# Library-matched metabolites in Burkholderia multivorans CF-2 cultures grown in LB

Burkholderia multivorans is a member of the Burkholderia cepacia complex, a group of bacteria with large genomes that infect people with cystic fibrosis or weakened immunity. The clinical strain CF-2 was grown in LB broth, with and without the antibiotic trimethoprim, which blocks bacterial dihydrofolate reductase and thereby folate synthesis. Whole cultures were analysed by LC-MS/MS, and compounds were named by matching their fragment spectra to a public spectral library.

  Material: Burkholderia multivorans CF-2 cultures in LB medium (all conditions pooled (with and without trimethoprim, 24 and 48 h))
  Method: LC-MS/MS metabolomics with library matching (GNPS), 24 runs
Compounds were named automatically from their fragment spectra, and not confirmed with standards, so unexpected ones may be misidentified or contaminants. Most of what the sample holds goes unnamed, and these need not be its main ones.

cyclo(Tyr-Pro): identified in 24 of 24 runs; C10:0 N-Acyl tyrosine: identified in 18 of 24 runs; Cyclo(Trp-Pro): identified in 9 of 24 runs; Indole-3-carboxylic acid: identified in 5 of 24 runs; Phe-C10:0: identified in 4 of 24 runs; Phe-C8:0: identified in 4 of 24 runs; Phe-C6:0: identified in 2 of 24 runs.

Cyclo(Tyr-Pro) was matched in every run and decanoyl tyrosine in most, alongside cyclo(Trp-Pro) and N-acyl phenylalanines with C6 to C10 chains. LB is a peptide-rich medium, so some of these matches could come from the broth rather than from bacterial metabolism. Library matching finds only a small subset of the metabolites present.